Saccharomyces cerevisiae Inner nuclear membrane protein SRC1 (SRC1)

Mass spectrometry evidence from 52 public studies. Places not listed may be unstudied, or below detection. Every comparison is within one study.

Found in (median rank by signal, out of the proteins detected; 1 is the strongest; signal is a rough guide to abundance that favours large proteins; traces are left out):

colonies  #1500 of 2500 (1 study)
cultured cells  #1900 of 3800 (37 studies, middle half 1700 to 2300)

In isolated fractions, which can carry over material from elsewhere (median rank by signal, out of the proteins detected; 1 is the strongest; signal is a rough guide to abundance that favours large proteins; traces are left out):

cultured cells, vacuolar membrane  #450 of 2600 (1 study)
cultured cells, ER membranes, Elo3 immunoisolation  #460 of 2100 (1 study)
cultured cells, 6,000 g pellet  #660 of 4000 (1 study)
cultured cells, nucleus  #910 of 3400 (1 study)
cultured cells, 3,000 g pellet  #1100 of 3900 (1 study)

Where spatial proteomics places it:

nuclear envelope  yeast cells
nucleus  yeast cells

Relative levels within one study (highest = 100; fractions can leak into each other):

fractions of cultured cells: ER membranes, Rtn1 immunoisolation 100, carbonate-washed membranes 69, crude membranes 32, whole 23
fractions of cultured cells: 30 kDa filter retentate 100, 50 kDa filter retentate 43, 100 kDa filter retentate 40
fractions of cultured cells: 6,000 g pellet 100, 3,000 g pellet 60, 1,000 g pellet 38, 12,000 g pellet 25, down to 24,000 g pellet 1

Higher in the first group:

tunicamycin (4 h) vs untreated — wild-type Saccharomyces cerevisiae cells grown in SCD medium — 1.8× (n=4)
nitrogen limitation (C/N 30) vs carbon limitation — Saccharomyces cerevisiae chemostat cultures at dilution rate 0.2 per hour — 1.4× (n=2)
nitrogen limitation (C/N 50) vs carbon limitation — Saccharomyces cerevisiae chemostat cultures at dilution rate 0.2 per hour — 1.5× (n=2)
10 h vs 0 h in sporulation medium — diploid SK1 budding yeast cells — 4.1× (n=3)
2 ug/ml tunicamycin (3 h) vs untreated — whole-cell homogenate of Saccharomyces cerevisiae (strain SSY122) cells grown in SCD medium — 2× (n=3)
ethanol vs glucose as carbon source, wild type — Saccharomyces cerevisiae cells — 1.5× (n=4)

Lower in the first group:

42 °C for 60 min vs 25 °C, Hsf1-depleted Msn2/4-deleted cells — Saccharomyces cerevisiae cells — 2.9× (n=3)
42 °C for 30 min vs 25 °C, Hsf1-depleted Msn2/4-deleted cells — Saccharomyces cerevisiae anchor-away strain cells — 1.5× (n=3)
ndt80 deletion vs wild type, both at 10 h in sporulation medium — diploid SK1 budding yeast cells — 4.3× (n=3)

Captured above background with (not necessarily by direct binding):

GFP-Sgt1 pull-down vs GFP alone, at 30 °C — anti-GFP pull-downs from Saccharomyces cerevisiae cells expressing GFP or GFP-Sgt1 — 2.3× (n=4)
GFP-Sgt1 pull-down vs GFP alone, after heat shock at 42 °C for 30 min — anti-GFP pull-downs from Saccharomyces cerevisiae cells expressing GFP or GFP-Sgt1 — 2.7× (n=4)
ALFA-tagged Lcb1 pull-down vs untagged control pull-down — anti-ALFA pull-downs from Saccharomyces cerevisiae cells — 2.3× (n=3)
Phb2-FLAG pull-down vs untagged wild-type control, LDS elution — anti-FLAG pull-downs from lysed mitochondria of Saccharomyces cerevisiae — 5.1× (n=3)

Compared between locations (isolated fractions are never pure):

Elo3-isolated ER membranes vs whole cell lysate — Saccharomyces cerevisiae cells expressing Elo3 bait grown in SCD complete medium — 14× higher (n=3)
Rtn1-isolated ER membranes vs whole cell lysate — Saccharomyces cerevisiae cells expressing Rtn1 bait grown in SCD complete medium — 7.2× higher (n=3)

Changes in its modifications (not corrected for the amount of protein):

S204 phosphorylation (Q03707): 8 days of starvation vs exponential growth, both untreated — Saccharomyces cerevisiae cells grown in SD medium — 3.9× lower (n=3)
S204 phosphorylation (Q03707): starvation vs exponential growth — Saccharomyces cerevisiae BY4741 cells — 3.5× lower (n=2)
S206 phosphorylation (Q03707): heat shock vs exponential growth, both untreated — Saccharomyces cerevisiae cells grown in SD medium — 2.9× higher (n=3)
S221 phosphorylation (Q03707): nitrogen starvation vs exponential growth, wild type — Saccharomyces cerevisiae wild-type cells grown in synthetic dextrose complete medium — 1.9× lower (n=6)
S231 phosphorylation (Q03707): nitrogen starvation vs exponential growth, wild type — Saccharomyces cerevisiae wild-type cells grown in synthetic dextrose complete medium — 1.7× lower (n=6)
S290 phosphorylation (Q03707): heat shock vs exponential growth, both untreated — Saccharomyces cerevisiae cells grown in SD medium — quantified only in heat shock untreated (n=3)
S294 phosphorylation (Q03707): nitrogen starvation vs exponential growth, wild type — Saccharomyces cerevisiae wild-type cells grown in synthetic dextrose complete medium — 1.9× lower (n=6)
S301 phosphorylation (Q03707): 8 days of starvation vs exponential growth, both untreated — Saccharomyces cerevisiae cells grown in SD medium — 2.6× lower (n=3)
S301 phosphorylation (Q03707): starvation vs exponential growth — Saccharomyces cerevisiae BY4741 cells — 3× higher (n=2)
S326 phosphorylation (Q03707): starvation vs exponential growth — Saccharomyces cerevisiae BY4741 cells — 2.6× lower (n=2)
S79 phosphorylation (Q03707): 8 days of starvation vs exponential growth, both untreated — Saccharomyces cerevisiae cells grown in SD medium — 5.1× lower (n=3)
S79 phosphorylation (Q03707): heat shock vs exponential growth, both untreated — Saccharomyces cerevisiae cells grown in SD medium — 13× lower (n=3)
S80 phosphorylation (Q03707): starvation vs exponential growth — Saccharomyces cerevisiae BY4741 cells — 3.5× lower (n=2)
S82 phosphorylation (Q03707): starvation vs exponential growth — Saccharomyces cerevisiae BY4741 cells — quantified only in Exponential (n=2)
S85 phosphorylation (Q03707): nocodazole mitotic arrest (90 min) vs early S-phase (30 min) after release from G1 — W303 Saccharomyces cerevisiae cells synchronized in G1 with alpha factor and released — 1.4× higher (n=3)
S85 phosphorylation (Q03707): starvation vs exponential growth — Saccharomyces cerevisiae BY4741 cells — quantified only in Exponential (n=2)
S99 phosphorylation (Q03707): nocodazole mitotic arrest (90 min) vs early S-phase (30 min) after release from G1 — W303 Saccharomyces cerevisiae cells synchronized in G1 with alpha factor and released — 2.1× higher (n=3)
S99 phosphorylation (Q03707): nitrogen starvation vs exponential growth, wild type — Saccharomyces cerevisiae wild-type cells grown in synthetic dextrose complete medium — 2.2× lower (n=6)
T241 phosphorylation (Q03707): nitrogen starvation vs exponential growth, wild type — Saccharomyces cerevisiae wild-type cells grown in synthetic dextrose complete medium — 1.8× lower (n=6)
T283 phosphorylation (Q03707): rim15 deletion vs wild type, both treated with rapamycin for 1 h — Saccharomyces cerevisiae cells grown in synthetic dextrose complete medium — 2.3× lower (n=3)
T287 phosphorylation (Q03707): 8 days of starvation vs exponential growth, both untreated — Saccharomyces cerevisiae cells grown in SD medium — quantified only in day 8 untreated (n=3)
T287 phosphorylation (Q03707): starvation vs exponential growth — Saccharomyces cerevisiae BY4741 cells — 15× higher (n=2)
T291 phosphorylation (Q03707): 8 days of starvation vs exponential growth, both untreated — Saccharomyces cerevisiae cells grown in SD medium — quantified only in day 8 untreated (n=3)
T291 phosphorylation (Q03707): nitrogen starvation vs exponential growth, wild type — Saccharomyces cerevisiae wild-type cells grown in synthetic dextrose complete medium — 1.7× lower (n=6)
T291 phosphorylation (Q03707): starvation vs exponential growth — Saccharomyces cerevisiae BY4741 cells — 7.4× higher (n=2)
T394 phosphorylation (Q03707): rapamycin for 1 h vs untreated, in npr1 deletion cells — Saccharomyces cerevisiae cells grown in synthetic dextrose complete medium — 1.8× higher (n=3)
T394 phosphorylation (Q03707): nitrogen starvation vs exponential growth, wild type — Saccharomyces cerevisiae wild-type cells grown in synthetic dextrose complete medium — 1.8× higher (n=6)